ELP3, Elongator complex protein 3 in Candida albicans [A0A1D8PKD5]

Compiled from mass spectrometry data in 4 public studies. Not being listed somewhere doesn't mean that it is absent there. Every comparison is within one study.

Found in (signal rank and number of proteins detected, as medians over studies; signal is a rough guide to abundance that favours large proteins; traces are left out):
* cultured cells	#1700 of 3600 (3 studies, 1500 to 1800)
* bone marrow-derived macrophages (Mus musculus with Candida albicans)	#5500 of 9300 (1 study)

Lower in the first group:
* Candida albicans SC5314 cells; Lee medium vs YNB minimal medium: 2.5x (n=4)